# Protein abundance in human K562 cells after high-pH peptide reversed-phase fractionation (rows 1–231 of 5556)

K562 is a human chronic myeloid leukaemia cell line carrying the BCR-ABL fusion, with erythroid features. Whole-cell lysates were digested, and the peptides were split into fractions by reversed-phase chromatography at high pH before label-free mass spectrometry. Values from the fractions are combined to give one abundance per protein. The study set this method beside protein-level reversed-phase and gel-based prefractionation to compare how each performs.

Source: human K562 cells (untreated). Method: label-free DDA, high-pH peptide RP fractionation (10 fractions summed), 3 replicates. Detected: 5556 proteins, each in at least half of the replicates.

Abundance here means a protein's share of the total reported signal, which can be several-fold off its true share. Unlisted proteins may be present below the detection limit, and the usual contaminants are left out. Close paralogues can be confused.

HSP90AB1 – Heat shock protein HSP 90-beta	29000 ppm
ACTB – Actin, cytoplasmic 1	28000 ppm
EEF1A1 – Elongation factor 1-alpha 1	18000 ppm
H2BC18 – Histone H2B type 2-F	18000 ppm
HSPA8 – Heat shock cognate 71 kDa protein	16000 ppm
TUBB – Tubulin beta chain	16000 ppm
ENO1 – Alpha-enolase	16000 ppm
H2AZ1 – Histone H2A.Z	9900 ppm
TUBA1C – Tubulin alpha-1C chain	9700 ppm
GAPDH – Glyceraldehyde-3-phosphate dehydrogenase	8600 ppm
EEF2 – Elongation factor 2	7100 ppm
RPS27A – Ubiquitin-ribosomal protein eS31 fusion protein	7000 ppm
PPIA – Peptidyl-prolyl cis-trans isomerase A	5500 ppm
HSPA1B – Heat shock 70 kDa protein 1B	5500 ppm
NPM1 – Nucleophosmin	5500 ppm
HSP90AA1 – Heat shock protein HSP 90-alpha	5200 ppm
HNRNPA2B1 – Heterogeneous nuclear ribonucleoproteins A2/B1	4900 ppm
ALDOA – Fructose-bisphosphate aldolase A	4900 ppm
HSPD1 – 60 kDa heat shock protein, mitochondrial	4200 ppm
HNRNPA1 – Heterogeneous nuclear ribonucleoprotein A1	4200 ppm
H2AC4 – Histone H2A type 1-B/E	4100 ppm
MDH2 – Malate dehydrogenase, mitochondrial	3900 ppm
HNRNPK – Heterogeneous nuclear ribonucleoprotein K	3800 ppm
PRDX1 – Peroxiredoxin-1	3800 ppm
NCL – Nucleolin	3500 ppm
LDHA – L-lactate dehydrogenase A chain	3300 ppm
FASN – Fatty acid synthase	3300 ppm
CCT8 – T-complex protein 1 subunit theta	3200 ppm
PFN1 – Profilin-1	3000 ppm
HNRNPM – Heterogeneous nuclear ribonucleoprotein M	2900 ppm
ANXA1 – Annexin A1	2800 ppm
LDHB – L-lactate dehydrogenase B chain	2800 ppm
ATP5F1B – ATP synthase F(1) complex subunit beta, mitochondrial	2800 ppm
CLIC1 – Chloride intracellular channel protein 1	2700 ppm
TFRC – Transferrin receptor protein 1	2700 ppm
HNRNPC – Heterogeneous nuclear ribonucleoproteins C1/C2	2700 ppm
PRKDC – DNA-dependent protein kinase catalytic subunit	2700 ppm
FLNA – Filamin-A	2700 ppm
PGK1 – Phosphoglycerate kinase 1	2700 ppm
CCT3 – T-complex protein 1 subunit gamma	2700 ppm
CCT2 – T-complex protein 1 subunit beta	2600 ppm
NME2 – Nucleoside diphosphate kinase B	2600 ppm
CFL1 – Cofilin-1	2600 ppm
SND1 – Staphylococcal nuclease domain-containing protein 1	2600 ppm
HNRNPU – Heterogeneous nuclear ribonucleoprotein U	2600 ppm
LMNB1 – Lamin-B1	2500 ppm
PKM – Pyruvate kinase PKM	2500 ppm
CLTC – Clathrin heavy chain 1	2400 ppm
RAN – GTP-binding nuclear protein Ran	2400 ppm
CCT5 – T-complex protein 1 subunit epsilon	2300 ppm
YWHAE – 14-3-3 protein epsilon	2300 ppm
DDX5 – Probable ATP-dependent RNA helicase DDX5	2300 ppm
HNRNPD – Heterogeneous nuclear ribonucleoprotein D0	2300 ppm
TPI1 – Triosephosphate isomerase	2200 ppm
DHX9 – ATP-dependent RNA helicase A	2200 ppm
ATP5F1A – ATP synthase F(1) complex subunit alpha, mitochondrial	2200 ppm
EEF1G – Elongation factor 1-gamma	2100 ppm
HNRNPH1 – Heterogeneous nuclear ribonucleoprotein H	2100 ppm
ACTN4 – Alpha-actinin-4	2100 ppm
VIM – Vimentin	2100 ppm
RPLP2 – Large ribosomal subunit protein P2	2100 ppm
PRDX6 – Peroxiredoxin-6	2100 ppm
PA2G4 – Proliferation-associated protein 2G4	2100 ppm
RACK1 – Small ribosomal subunit protein RACK1	2000 ppm
CCT6A – T-complex protein 1 subunit zeta	2000 ppm
EIF5A – Eukaryotic translation initiation factor 5A-1	2000 ppm
HSPA9 – Stress-70 protein, mitochondrial	2000 ppm
CCT7 – T-complex protein 1 subunit eta	1900 ppm
RPL17 – Large ribosomal subunit protein uL22	1900 ppm
SLC25A5 – ADP/ATP translocase 2	1900 ppm
LRPPRC – Leucine-rich PPR motif-containing protein, mitochondrial	1900 ppm
GART – Trifunctional purine biosynthetic protein adenosine-3	1900 ppm
RPS3 – Small ribosomal subunit protein uS3	1800 ppm
MSN – Moesin	1800 ppm
AHNAK – Neuroblast differentiation-associated protein AHNAK	1800 ppm
SFPQ – Splicing factor, proline- and glutamine-rich	1800 ppm
HNRNPA3 – Heterogeneous nuclear ribonucleoprotein A3	1800 ppm
LMNA – Prelamin-A/C	1800 ppm
RPS4X – Small ribosomal subunit protein eS4, X isoform	1700 ppm
TCP1 – T-complex protein 1 subunit alpha	1700 ppm
TUFM – Elongation factor Tu, mitochondrial	1700 ppm
EPRS1 – Bifunctional glutamate/proline--tRNA ligase	1700 ppm
RPLP0 – Large ribosomal subunit protein uL10	1600 ppm
RPSA – Small ribosomal subunit protein uS2	1600 ppm
RANBP1 – Ran-specific GTPase-activating protein	1600 ppm
H2BC11 – Histone H2B type 1-J	1600 ppm
HNRNPR – Heterogeneous nuclear ribonucleoprotein R	1600 ppm
STMN1 – Stathmin	1600 ppm
STIP1 – Stress-induced-phosphoprotein 1	1600 ppm
VCP – Transitional endoplasmic reticulum ATPase	1600 ppm
DYNC1H1 – Cytoplasmic dynein 1 heavy chain 1	1600 ppm
EIF4A1 – Eukaryotic initiation factor 4A-I	1500 ppm
RPS3A – Small ribosomal subunit protein eS1	1500 ppm
DDX39B – Spliceosome RNA helicase DDX39B	1500 ppm
SNRNP200 – U5 small nuclear ribonucleoprotein 200 kDa helicase	1400 ppm
GDI2 – Rab GDP dissociation inhibitor beta	1400 ppm
DDX21 – Nucleolar RNA helicase 2	1400 ppm
PTBP1 – Polypyrimidine tract-binding protein 1	1400 ppm
HSPA4 – Heat shock 70 kDa protein 4	1400 ppm
CCT4 – T-complex protein 1 subunit delta	1400 ppm
PABPC1 – Polyadenylate-binding protein 1	1400 ppm
HSPE1 – 10 kDa heat shock protein, mitochondrial	1400 ppm
PGD – 6-phosphogluconate dehydrogenase, decarboxylating	1400 ppm
TAGLN2 – Transgelin-2	1400 ppm
EEF1D – Elongation factor 1-delta	1400 ppm
GCN1 – Stalled ribosome sensor GCN1	1400 ppm
KPNB1 – Importin subunit beta-1	1400 ppm
MATR3 – Matrin-3	1400 ppm
YWHAZ – 14-3-3 protein zeta/delta	1400 ppm
PCBP1 – Poly(rC)-binding protein 1	1300 ppm
RPL4 – Large ribosomal subunit protein uL4	1300 ppm
RPS7 – Small ribosomal subunit protein eS7	1300 ppm
ILF3 – Interleukin enhancer-binding factor 3	1300 ppm
ANXA2 – Annexin A2	1300 ppm
PRPF8 – Pre-mRNA-processing-splicing factor 8	1300 ppm
UBE2L3 – Ubiquitin-conjugating enzyme E2 L3	1300 ppm
HSPA5 – Endoplasmic reticulum chaperone BiP	1300 ppm
ASNS – Asparagine synthetase [glutamine-hydrolyzing]	1300 ppm
SET – Protein SET	1300 ppm
VCL – Vinculin	1300 ppm
PAICS – Bifunctional phosphoribosylaminoimidazole carboxylase/phosphoribosylaminoimidazole succinocarboxamide synthetase	1300 ppm
GSTP1 – Glutathione S-transferase P	1300 ppm
PTMA – Prothymosin alpha	1300 ppm
TRIM28 – Transcription intermediary factor 1-beta	1300 ppm
NASP – Nuclear autoantigenic sperm protein	1200 ppm
MYH10 – Myosin-10	1200 ppm
TLN1 – Talin-1	1200 ppm
PDIA3 – Protein disulfide-isomerase A3	1200 ppm
ANP32A – Acidic leucine-rich nuclear phosphoprotein 32 family member A	1200 ppm
BLVRB – Flavin reductase (NADPH)	1200 ppm
CAD – Multifunctional protein CAD	1200 ppm
HSP90B1 – Endoplasmin	1200 ppm
FSCN1 – Fascin	1100 ppm
ATIC – Bifunctional purine biosynthesis protein ATIC	1100 ppm
GPI – Glucose-6-phosphate isomerase	1100 ppm
YARS1 – Tyrosine--tRNA ligase, cytoplasmic	1100 ppm
CKB – Creatine kinase B-type	1100 ppm
PARK7 – Parkinson disease protein 7	1100 ppm
TKT – Transketolase	1100 ppm
TALDO1 – Transaldolase	1100 ppm
UBR4 – E3 ubiquitin-protein ligase UBR4	1100 ppm
PARP1 – Poly [ADP-ribose] polymerase 1	1100 ppm
RPL3 – Large ribosomal subunit protein uL3	1100 ppm
SSB – Lupus La protein	1100 ppm
RPS2 – Small ribosomal subunit protein uS5	1100 ppm
VDAC2 – Non-selective voltage-gated ion channel VDAC2	1100 ppm
AHCY – Adenosylhomocysteinase	1100 ppm
PDCD6IP – Programmed cell death 6-interacting protein	1100 ppm
POLR1C – DNA-directed RNA polymerases I and III subunit RPAC1	1100 ppm
XRCC5 – X-ray repair cross-complementing protein 5	1100 ppm
TPM3 – Tropomyosin alpha-3 chain	1100 ppm
CALR – Calreticulin	1100 ppm
CALM3 – Calmodulin-3	1100 ppm
PPA1 – Inorganic pyrophosphatase	1000 ppm
GMPS – GMP synthase [glutamine-hydrolyzing]	1000 ppm
RPS18 – Small ribosomal subunit protein uS13	1000 ppm
VARS1 – Valine--tRNA ligase	1000 ppm
RPL6 – Large ribosomal subunit protein eL6	1000 ppm
HNRNPL – Heterogeneous nuclear ribonucleoprotein L	1000 ppm
TPR – Nucleoprotein TPR	1000 ppm
RPS8 – Small ribosomal subunit protein eS8	990 ppm
PHB1 – Prohibitin 1	980 ppm
SF3B3 – Splicing factor 3B subunit 3	970 ppm
AK2 – Adenylate kinase 2, mitochondrial	970 ppm
SOD1 – Superoxide dismutase [Cu-Zn]	960 ppm
HNRNPF – Heterogeneous nuclear ribonucleoprotein F	960 ppm
EIF3A – Eukaryotic translation initiation factor 3 subunit A	950 ppm
HMGB1 – High mobility group protein B1	950 ppm
PRDX2 – Peroxiredoxin-2	950 ppm
CHD8 – Chromodomain-helicase-DNA-binding protein 8	950 ppm
SRSF1 – Serine/arginine-rich splicing factor 1	950 ppm
SYNCRIP – Heterogeneous nuclear ribonucleoprotein Q	940 ppm
PLEC – Plectin	940 ppm
RCC2 – Protein RCC2	940 ppm
NOSIP – Nitric oxide synthase-interacting protein	930 ppm
IARS1 – Isoleucine--tRNA ligase, cytoplasmic	920 ppm
CSE1L – Exportin-2	920 ppm
FH – Fumarate hydratase, mitochondrial	920 ppm
SHMT2 – Serine hydroxymethyltransferase, mitochondrial	920 ppm
MCM4 – DNA replication licensing factor MCM4	920 ppm
RPL12 – Large ribosomal subunit protein uL11	920 ppm
MCM2 – DNA replication licensing factor MCM2	910 ppm
XPO1 – Exportin-1	910 ppm
HSP90AB4P – Putative heat shock protein HSP 90-beta 4	910 ppm
RAD21 – Double-strand-break repair protein rad21 homolog	910 ppm
RARS1 – Arginine--tRNA ligase, cytoplasmic	900 ppm
TARS1 – Threonine--tRNA ligase 1, cytoplasmic	900 ppm
RPL5 – Large ribosomal subunit protein uL18	900 ppm
DDX3X – ATP-dependent RNA helicase DDX3X	900 ppm
CAP1 – Adenylyl cyclase-associated protein 1	890 ppm
CYCS – Cytochrome c	880 ppm
PSMD3 – 26S proteasome non-ATPase regulatory subunit 3	880 ppm
P4HB – Protein disulfide-isomerase	880 ppm
RANBP2 – E3 SUMO-protein ligase RanBP2	870 ppm
MYH9 – Myosin-9	870 ppm
PCNA – Proliferating cell nuclear antigen	860 ppm
RPL7 – Large ribosomal subunit protein uL30	860 ppm
G6PD – Glucose-6-phosphate 1-dehydrogenase	860 ppm
NUDC – Nuclear migration protein nudC	850 ppm
ACLY – ATP-citrate synthase	840 ppm
EFTUD2 – 116 kDa U5 small nuclear ribonucleoprotein component	840 ppm
PTGES3 – Prostaglandin E synthase 3	840 ppm
MCM3 – DNA replication licensing factor MCM3	840 ppm
DDB1 – DNA damage-binding protein 1	830 ppm
KHSRP – Far upstream element-binding protein 2	830 ppm
EIF3B – Eukaryotic translation initiation factor 3 subunit B	820 ppm
IMPDH2 – Inosine-5'-monophosphate dehydrogenase 2	820 ppm
SERBP1 – SERPINE1 mRNA-binding protein 1	820 ppm
IGF2BP1 – Insulin-like growth factor 2 mRNA-binding protein 1	820 ppm
EIF5B – Eukaryotic translation initiation factor 5B	820 ppm
RPS20 – Small ribosomal subunit protein uS10	820 ppm
SRSF7 – Serine/arginine-rich splicing factor 7	810 ppm
XRCC6 – X-ray repair cross-complementing protein 6	800 ppm
NARS1 – Asparagine--tRNA ligase, cytoplasmic	800 ppm
GSTO1 – Glutathione S-transferase omega-1	790 ppm
TUBB4B – Tubulin beta-4B chain	790 ppm
SMCHD1 – Structural maintenance of chromosomes flexible hinge domain-containing protein 1	790 ppm
DHX15 – ATP-dependent RNA helicase DHX15	780 ppm
MCM7 – DNA replication licensing factor MCM7	780 ppm
RBBP7 – Histone-binding protein RBBP7	780 ppm
RPLP1 – Large ribosomal subunit protein P1	780 ppm
RBMX – RNA-binding motif protein, X chromosome	770 ppm
IMMT – MICOS complex subunit MIC60	770 ppm
LCP1 – Plastin-2	770 ppm
TRAP1 – Heat shock protein 75 kDa, mitochondrial	770 ppm
RPL23A – Large ribosomal subunit protein uL23	760 ppm
PCBP2 – Poly(rC)-binding protein 2	750 ppm
SF3B2 – Splicing factor 3B subunit 2	750 ppm
EIF4G1 – Eukaryotic translation initiation factor 4 gamma 1	750 ppm
RPS13 – Small ribosomal subunit protein uS15	740 ppm
TMSB4X – Thymosin beta-4	740 ppm

The top of the list holds the usual very abundant cytoplasmic and nuclear proteins: chaperones (HSP90, HSC70, the CCT chaperonin), actin and tubulin, translation elongation factors, histones, hnRNPs and glycolytic enzymes such as enolase, GAPDH, aldolase and pyruvate kinase. Transferrin receptor also ranks high, in keeping with the iron demand of this erythroleukaemic line. Values are each protein's share of the total measured intensity, not absolute amounts. The three replicates are repeat fractionations of the same K562 starting material, not independent biological samples.